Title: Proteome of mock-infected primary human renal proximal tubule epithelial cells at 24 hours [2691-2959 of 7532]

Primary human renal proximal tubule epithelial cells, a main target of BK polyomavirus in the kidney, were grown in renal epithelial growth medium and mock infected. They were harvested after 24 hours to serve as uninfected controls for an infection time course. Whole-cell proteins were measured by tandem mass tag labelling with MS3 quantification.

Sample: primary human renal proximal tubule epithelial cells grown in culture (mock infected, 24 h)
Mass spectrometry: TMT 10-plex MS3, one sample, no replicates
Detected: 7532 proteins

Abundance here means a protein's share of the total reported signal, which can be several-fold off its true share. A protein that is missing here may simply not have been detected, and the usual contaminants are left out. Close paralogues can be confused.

rank	symbol	accession	protein_name	abundance (ppm)
2691	SRPRB	Q9Y5M8	Signal recognition particle receptor subunit beta	100
2692	NHSL3	Q9P206	NHS-like protein 3	100
2693	BRIX1	Q8TDN6	Ribosome biogenesis protein BRX1 homolog	100
2694	DDX10	Q13206	Probable ATP-dependent RNA helicase DDX10	100
2695	ETFDH	Q16134	Electron transfer flavoprotein-ubiquinone oxidoreductase, mitochondrial	100
2696	MRPL24	Q96A35	Large ribosomal subunit protein uL24m	100
2697	ANP32E	Q9BTT0	Acidic leucine-rich nuclear phosphoprotein 32 family member E	100
2698	CHP1	Q99653	Calcineurin B homologous protein 1	100
2699	PSMD8	P48556	26S proteasome non-ATPase regulatory subunit 8	100
2700	MRPL15	Q9P015	Large ribosomal subunit protein uL15m	100
2701	NDST1	P52848	Bifunctional heparan sulfate N-deacetylase/N-sulfotransferase 1	100
2702	MICU2	Q8IYU8	Calcium uptake protein 2, mitochondrial	100
2703	PPIL1	Q9Y3C6	Peptidyl-prolyl cis-trans isomerase-like 1	100
2704	GPAT3	Q53EU6	Glycerol-3-phosphate acyltransferase 3	100
2705	NSD3	Q9BZ95	Histone-lysine N-methyltransferase NSD3	100
2706	ATP11C	Q8NB49	Phospholipid-transporting ATPase IG	100
2707	RRAS	P10301	Ras-related protein R-Ras	100
2708	MLYCD	O95822	Malonyl-CoA decarboxylase, mitochondrial	100
2709	CWC15	Q9P013	Spliceosome-associated protein CWC15 homolog	100
2710	CCPG1	Q9ULG6	Cell cycle progression protein 1	100
2711	HMGN1	P05114	Non-histone chromosomal protein HMG-14	100
2712	ZRANB2	O95218	Zinc finger Ran-binding domain-containing protein 2	100
2713	VPS8	Q8N3P4	Vacuolar protein sorting-associated protein 8 homolog	100
2714	STAT5A	P42229	Signal transducer and activator of transcription 5A	100
2715	SLC4A1AP	Q9BWU0	Kanadaptin	100
2716	MAP4K5	Q9Y4K4	Mitogen-activated protein kinase kinase kinase kinase 5	100
2717	LGALS3BP	Q08380	Galectin-3-binding protein	100
2718	VEZT	Q9HBM0	Vezatin	100
2719	HERC1	Q15751	Probable E3 ubiquitin-protein ligase HERC1	100
2720	VPS50	Q96JG6	Syndetin	100
2721	CASP8	Q14790	Caspase-8	100
2722	PTGFRN	Q9P2B2	Prostaglandin F2 receptor negative regulator	100
2723	CBR3	O75828	Carbonyl reductase [NADPH] 3	100
2724	UBR2	Q8IWV8	E3 ubiquitin-protein ligase UBR2	100
2725	TMX2	Q9Y320	Thioredoxin-related transmembrane protein 2	100
2726	RBBP7	Q16576	Histone-binding protein RBBP7	99
2727	PDZD11	Q5EBL8	PDZ domain-containing protein 11	99
2728	FGD4	F8VWL3	FYVE, RhoGEF and PH domain-containing protein 4	99
2729	NAGK	Q9UJ70	N-acetyl-D-glucosamine kinase	99
2730	CPSF7	Q8N684	Cleavage and polyadenylation specificity factor subunit 7	99
2731	GNA13	Q14344	Guanine nucleotide-binding protein subunit alpha-13	99
2732	TLR3	O15455	Toll-like receptor 3	99
2733	VPS26B	Q4G0F5	Vacuolar protein sorting-associated protein 26B	99
2734	HSPA2	P54652	Heat shock-related 70 kDa protein 2	99
2735	SAP30BP	J3QQJ0	SAP30-binding protein	99
2736	FASTKD2	Q9NYY8	FAST kinase domain-containing protein 2, mitochondrial	99
2737	IRGQ	Q8WZA9	Immunity-related GTPase family Q protein	99
2738	DYNLT1	P63172	Dynein light chain Tctex-type 1	99
2739	ILKAP	Q9H0C8	Integrin-linked kinase-associated serine/threonine phosphatase 2C	99
2740	COG3	Q96JB2	Conserved oligomeric Golgi complex subunit 3	99
2741	PPP4R3A	Q6IN85	Serine/threonine-protein phosphatase 4 regulatory subunit 3A	99
2742	RXRB	P28702	Retinoic acid receptor RXR-beta	99
2743	SCFD2	Q8WU76	Sec1 family domain-containing protein 2	99
2744	SH3BP1	Q9Y3L3	SH3 domain-binding protein 1	99
2745	RPA2	P15927	Replication protein A 32 kDa subunit	98
2746	COL17A1	Q9UMD9	Collagen alpha-1(XVII) chain	98
2747	CHD8	Q9HCK8	Chromodomain-helicase-DNA-binding protein 8	98
2748	BUD31	P41223	Protein BUD31 homolog	98
2749	LPIN3	Q9BQK8	Phosphatidate phosphatase LPIN3	98
2750	KANK1	Q14678	KN motif and ankyrin repeat domain-containing protein 1	98
2751	ENDOD1	O94919	Endonuclease domain-containing 1 protein	98
2752	SETDB1	Q15047	Histone-lysine N-methyltransferase SETDB1	98
2753	TSPAN31	Q12999	Tetraspanin-31	98
2754	IFI35	P80217	Interferon-induced 35 kDa protein	98
2755	NUSAP1	Q9BXS6	Nucleolar and spindle-associated protein 1	98
2756	TDRD7	Q8NHU6	Tudor domain-containing protein 7	98
2757	ACOT8	O14734	Acyl-coenzyme A thioesterase 8	98
2758	FDPS	P14324	Farnesyl pyrophosphate synthase	98
2759	ZHX2	Q9Y6X8	Zinc fingers and homeoboxes protein 2	98
2760	PPHLN1	Q8NEY8	Periphilin-1	98
2761	TRMT1L	Q7Z2T5	tRNA (guanine(27)-N(2))-dimethyltransferase	98
2762	CCDC51	Q96ER9	Mitochondrial potassium channel	98
2763	ELOA	Q14241	Elongin-A	98
2764	ARID1B	Q8NFD5	AT-rich interactive domain-containing protein 1B	98
2765	REXO4	Q9GZR2	RNA exonuclease 4	98
2766	RAB10	P61026	Ras-related protein Rab-10	98
2767	KIF23	Q02241	Kinesin-like protein KIF23	98
2768	DVL2	O14641	Segment polarity protein dishevelled homolog DVL-2	98
2769	NEDD4	P46934	E3 ubiquitin-protein ligase NEDD4	98
2770	NOTCH1	P46531	Neurogenic locus notch homolog protein 1	98
2771	MORC3	Q14149	MORC family CW-type zinc finger protein 3	97
2772	CRABP2	P29373	Cellular retinoic acid-binding protein 2	97
2773	PPAT	Q06203	Amidophosphoribosyltransferase	97
2774	CTDP1	Q9Y5B0	RNA polymerase II subunit A C-terminal domain phosphatase	97
2775	NDUFS2	O75306	NADH dehydrogenase [ubiquinone] iron-sulfur protein 2, mitochondrial	97
2776	RELB	Q01201	Transcription factor RelB	97
2777	SRSF6	Q13247	Serine/arginine-rich splicing factor 6	97
2778	DDRGK1	Q96HY6	DDRGK domain-containing protein 1	97
2779	ERMP1	Q7Z2K6	Endoplasmic reticulum metallopeptidase 1	97
2780	COX4I1	P13073	Cytochrome c oxidase subunit 4 isoform 1, mitochondrial	97
2781	NCLN	Q969V3	BOS complex subunit NCLN	97
2782	CD109	Q6YHK3	CD109 antigen	97
2783	STAG1	Q8WVM7	Cohesin subunit SA-1	97
2784	ZC3H13	Q5T200	Zinc finger CCCH domain-containing protein 13	97
2785	TCF20	Q9UGU0	Transcription factor 20	97
2786	MT1L	Q93083	Metallothionein-1L	97
2787	ANO10	Q9NW15	Anoctamin-10	97
2788	MRPS27	Q92552	Small ribosomal subunit protein mS27	97
2789	TTC4	O95801	Tetratricopeptide repeat protein 4	97
2790	AKAP1	Q92667	A-kinase anchor protein 1, mitochondrial	97
2791	GEMIN4	P57678	Gem-associated protein 4	97
2792	PHF6	Q8IWS0	PHD finger protein 6	97
2793	POLR2D	O15514	DNA-directed RNA polymerase II subunit RPB4	97
2794	SEC13	P55735	Protein SEC13 homolog	97
2795	TAX1BP1	B8ZZD4	Tax1-binding protein 1	97
2796	SMARCD1	Q96GM5	SWI/SNF-related matrix-associated actin-dependent regulator of chromatin subfamily D member 1	97
2797	FN3KRP	Q9HA64	Ketosamine-3-kinase	97
2798	SPG11	Q96JI7	Spatacsin	97
2799	LPIN1	Q14693	Phosphatidate phosphatase LPIN1	97
2800	CLPTM1	O96005	Putative lipid scramblase CLPTM1	97
2801	CDK13	Q14004	Cyclin-dependent kinase 13	97
2802	NIT1	Q86X76	Deaminated glutathione amidase	97
2803	ATE1	O95260	Arginyl-tRNA--protein transferase 1	97
2804	GNL1	P36915	Guanine nucleotide-binding protein-like 1	96
2805	TRAF6	Q9Y4K3	TNF receptor-associated factor 6	96
2806	TLE3	H0YL70	Transducin-like enhancer protein 3	96
2807	MTMR10	Q9NXD2	Myotubularin-related protein 10	96
2808	EIF4ENIF1	Q9NRA8	Eukaryotic translation initiation factor 4E transporter	96
2809	BCKDHA	F5H5P2	2-oxoisovalerate dehydrogenase subunit alpha, mitochondrial	96
2810	ZNF687	Q8N1G0	Zinc finger protein 687	96
2811	PFN2	G5E9Q6	Profilin-2	96
2812	AJUBA	Q96IF1	LIM domain-containing protein ajuba	96
2813	ALDH1L2	Q3SY69	Mitochondrial 10-formyltetrahydrofolate dehydrogenase	96
2814	CIRBP	D6W5Y5	Cold-inducible RNA-binding protein	96
2815	FBLIM1	Q8WUP2	Filamin-binding LIM protein 1	96
2816	ME3	Q16798	NADP-dependent malic enzyme, mitochondrial	96
2817	NDUFB6	O95139	NADH dehydrogenase [ubiquinone] 1 beta subcomplex subunit 6	96
2818	NPTN	Q9Y639	Neuroplastin	96
2819	RINT1	Q6NUQ1	RAD50-interacting protein 1	96
2820	HOMER3	Q9NSC5	Homer protein homolog 3	96
2821	USP39	Q53GS9	Ubiquitin carboxyl-terminal hydrolase 39	96
2822	NUDT12	Q9BQG2	NAD-capped RNA hydrolase NUDT12	96
2823	PGAM5	Q96HS1	Serine/threonine-protein phosphatase PGAM5, mitochondrial	96
2824	DRAP1	C9JCC6	Dr1-associated corepressor	96
2825	PDHX	O00330	Pyruvate dehydrogenase protein X component, mitochondrial	96
2826	PLK1	P53350	Serine/threonine-protein kinase PLK1	96
2827	ECI1	P42126	Enoyl-CoA delta isomerase 1, mitochondrial	96
2828	EDF1	O60869	Endothelial differentiation-related factor 1	96
2829	GCLC	P48506	Glutamate--cysteine ligase catalytic subunit	95
2830	CERT1	Q9Y5P4	Ceramide transfer protein	95
2831	RCOR3	Q9P2K3	REST corepressor 3	95
2832	KNOP1	Q1ED39	Lysine-rich nucleolar protein 1	95
2833	GALNT4	Q8N4A0	Polypeptide N-acetylgalactosaminyltransferase 4	95
2834	CTPS2	Q9NRF8	CTP synthase 2	95
2835	IGF1R	P08069	Insulin-like growth factor 1 receptor	95
2836	MT-ATP8	P03928	ATP synthase F(0) complex subunit 8	95
2837	GSK3A	P49840	Glycogen synthase kinase-3 alpha	95
2838	PNPO	Q9NVS9	Pyridoxine-5'-phosphate oxidase	95
2839	SEMA4B	Q9NPR2	Semaphorin-4B	95
2840	RPIA	P49247	Ribose-5-phosphate isomerase	95
2841	CFDP1	Q9UEE9	Craniofacial development protein 1	95
2842	POGLUT1	Q8NBL1	Protein O-glucosyltransferase 1	95
2843	GJB2	P29033	Gap junction beta-2 protein	95
2844	ERGIC1	Q969X5	Endoplasmic reticulum-Golgi intermediate compartment protein 1	95
2845	SMG6	Q86US8	Telomerase-binding protein EST1A	95
2846	CASC3	O15234	Protein CASC3	95
2847	ARFGEF2	Q9Y6D5	Brefeldin A-inhibited guanine nucleotide-exchange protein 2	95
2848	TSG101	Q99816	Tumor susceptibility gene 101 protein	95
2849	NOL9	Q5SY16	Polynucleotide 5'-hydroxyl-kinase NOL9	95
2850	PCID2	Q5JVF3	PCI domain-containing protein 2	95
2851	ARMC10	Q8N2F6	Armadillo repeat-containing protein 10	95
2852	DES	P17661	Desmin	95
2853	SMC6	Q96SB8	Structural maintenance of chromosomes protein 6	95
2854	NMI	Q13287	N-myc-interactor	95
2855	MFAP1	P55081	Microfibrillar-associated protein 1	95
2856	RAD23A	P54725	UV excision repair protein RAD23 homolog A	95
2857	BDH2	Q9BUT1	Dehydrogenase/reductase SDR family member 6	94
2858	PDCD10	Q9BUL8	Programmed cell death protein 10	94
2859	NUDCD1	Q96RS6	NudC domain-containing protein 1	94
2860	NUP88	Q99567	Nuclear pore complex protein Nup88	94
2861	WDR12	Q9GZL7	Ribosome biogenesis protein WDR12	94
2862	FBXO30	Q8TB52	F-box only protein 30	94
2863	DNAJC2	Q99543	DnaJ homolog subfamily C member 2	94
2864	ZNF207	O43670	BUB3-interacting and GLEBS motif-containing protein ZNF207	94
2865	MTPN	P58546	Myotrophin	94
2866	LSM3	P62310	U6 snRNA-associated Sm-like protein LSm3	94
2867	CASP10	Q92851	Caspase-10	94
2868	B4GALT1	P15291	Beta-1,4-galactosyltransferase 1	94
2869	WDFY3	Q8IZQ1	WD repeat and FYVE domain-containing protein 3	94
2870	CDC16	Q13042	Cell division cycle protein 16 homolog	94
2871	TMED4	Q7Z7H5	Transmembrane emp24 domain-containing protein 4	94
2872	SERPINB8	P50452	Serpin B8	94
2873	NCK1	P16333	SH2/SH3 adapter protein NCK1	94
2874	PGGT1B	P53609	Geranylgeranyl transferase type-1 subunit beta	94
2875	EMG1	Q92979	Ribosomal RNA small subunit methyltransferase NEP1	94
2876	KIFC1	Q9BW19	Kinesin-like protein KIFC1	94
2877	TBCB	Q99426	Tubulin-folding cofactor B	94
2878	ITGB6	P18564	Integrin beta-6	94
2879	ATAD3A	Q9NVI7	ATPase family AAA domain-containing protein 3A	94
2880	TCEAL3	Q969E4	Transcription elongation factor A protein-like 3	94
2881	OBI1	Q5W0B1	ORC ubiquitin ligase 1	94
2882	MFN2	O95140	Mitofusin-2	94
2883	CDC37L1	Q7L3B6	Hsp90 co-chaperone Cdc37-like 1	94
2884	KLHDC4	Q8TBB5	Kelch domain-containing protein 4	94
2885	STRIP1	Q5VSL9	Striatin-interacting protein 1	94
2886	ABI2	Q9NYB9	Abl interactor 2	94
2887	TTF2	Q9UNY4	Transcription termination factor 2	94
2888	ATP5MF-PTCD1	G3V325	Pentatricopeptide repeat-containing protein 1, mitochondrial	93
2889	TSNAX	Q99598	Translin-associated protein X	93
2890	TARS2	Q9BW92	Threonine--tRNA ligase, mitochondrial	93
2891	PRKAG1	P54619	5'-AMP-activated protein kinase subunit gamma-1	93
2892	NUDCD3	Q8IVD9	NudC domain-containing protein 3	93
2893	RAB5A	P20339	Ras-related protein Rab-5A	93
2894	NCOA4	Q13772	Nuclear receptor coactivator 4	93
2895	AIDA	Q96BJ3	Axin interactor, dorsalization-associated protein	93
2896	PFKFB3	Q16875	6-phosphofructo-2-kinase/fructose-2,6-bisphosphatase 3	93
2897	GPATCH1	Q9BRR8	G patch domain-containing protein 1	93
2898	OTUD7B	Q6GQQ9	OTU domain-containing protein 7B	93
2899	COMMD9	Q9P000	COMM domain-containing protein 9	93
2900	DIABLO	Q9NR28	Diablo IAP-binding mitochondrial protein	93
2901	RNF214	Q8ND24	RING finger protein 214	93
2902	CHAF1A	Q13111	Chromatin assembly factor 1 subunit A	93
2903	FILIP1L	Q4L180	Filamin A-interacting protein 1-like	93
2904	MOCS3	O95396	Adenylyltransferase and sulfurtransferase MOCS3	93
2905	SMARCD2	Q92925	SWI/SNF-related matrix-associated actin-dependent regulator of chromatin subfamily D member 2	93
2906	CTNNAL1	Q9UBT7	Alpha-catulin	93
2907	ZMYM2	Q9UBW7	Zinc finger MYM-type protein 2	93
2908	RBSN	Q9H1K0	Rabenosyn-5	93
2909	VPS51	Q9UID3	Vacuolar protein sorting-associated protein 51 homolog	93
2910	STX3	Q13277	Syntaxin-3	93
2911	KDM2A	Q9Y2K7	Lysine-specific demethylase 2A	93
2912	IRF2BP1	Q8IU81	Interferon regulatory factor 2-binding protein 1	93
2913	POLR1G	O15446	DNA-directed RNA polymerase I subunit RPA34	93
2914	MACO1	Q8N5G2	Macoilin	92
2915	WIPI2	Q9Y4P8	WD repeat domain phosphoinositide-interacting protein 2	92
2916	ANK3	Q12955	Ankyrin-3	92
2917	RRP7A	Q9Y3A4	Ribosomal RNA-processing protein 7 homolog A	92
2918	CLEC16A	Q2KHT3	Protein CLEC16A	92
2919	TMTC3	Q6ZXV5	Protein O-mannosyl-transferase TMTC3	92
2920	RRAGB	Q5VZM2	Ras-related GTP-binding protein B	92
2921	YJU2	Q9BW85	Splicing factor YJU2	92
2922	HOGA1	Q86XE5	4-hydroxy-2-oxoglutarate aldolase, mitochondrial	92
2923	SNX7	Q9UNH6	Sorting nexin-7	92
2924	VPS18	Q9P253	Vacuolar protein sorting-associated protein 18 homolog	92
2925	SDCBP	G5EA09	Syntenin-1	92
2926	LIMD2	Q9BT23	LIM domain-containing protein 2	92
2927	HNRNPA0	Q13151	Heterogeneous nuclear ribonucleoprotein A0	92
2928	FASTKD5	Q7L8L6	FAST kinase domain-containing protein 5, mitochondrial	92
2929	ARID2	Q68CP9	AT-rich interactive domain-containing protein 2	92
2930	STK26	B4E0Y9	Serine/threonine-protein kinase 26	92
2931	PRKAB1	Q9Y478	5'-AMP-activated protein kinase subunit beta-1	92
2932	RECQL5	O94762	ATP-dependent DNA helicase Q5	92
2933	DOCK4	Q8N1I0	Dedicator of cytokinesis protein 4	92
2934	HSPA1L	P34931	Heat shock 70 kDa protein 1-like	92
2935	FANCI	Q9NVI1	Fanconi anemia group I protein	92
2936	TM9SF2	Q99805	Transmembrane 9 superfamily member 2	92
2937	SFSWAP	Q12872	Splicing factor, suppressor of white-apricot homolog	92
2938	STX7	O15400	Syntaxin-7	91
2939	TAB1	Q15750	TGF-beta-activated kinase 1 and MAP3K7-binding protein 1	91
2940	LDLR	J3KMZ9	Low-density lipoprotein receptor	91
2941	AVL9	Q8NBF6	Late secretory pathway protein AVL9 homolog	91
2942	INTS6	Q9UL03	Integrator complex subunit 6	91
2943	NUMB	P49757	Protein numb homolog	91
2944	COX7C	P15954	Cytochrome c oxidase subunit 7C, mitochondrial	91
2945	LRRN4	Q8WUT4	Leucine-rich repeat neuronal protein 4	91
2946	DOCK5	Q9H7D0	Dedicator of cytokinesis protein 5	91
2947	IBTK	Q9P2D0	Inhibitor of Bruton tyrosine kinase	91
2948	TGFB1I1	O43294	Transforming growth factor beta-1-induced transcript 1 protein	91
2949	TBC1D8B	Q0IIM8	TBC1 domain family member 8B	91
2950	HELLS	Q9NRZ9	Lymphoid-specific helicase	91
2951	LYPLAL1	Q5VWZ2	Lysophospholipase-like protein 1	91
2952	OXA1L	J3KNA0	Mitochondrial inner membrane protein OXA1L	91
2953	COX6C	P09669	Cytochrome c oxidase subunit 6C	91
2954	GATAD2A	Q86YP4	Transcriptional repressor p66-alpha	91
2955	UBL5	Q9BZL1	Ubiquitin-like protein 5	91
2956	GGCT	O75223	Gamma-glutamylcyclotransferase	91
2957	UBE4B	O95155	Ubiquitin conjugation factor E4 B	91
2958	SARS2	M0QWZ7	Serine--tRNA ligase, mitochondrial	91
2959	GCC1	Q96CN9	GRIP and coiled-coil domain-containing protein 1	91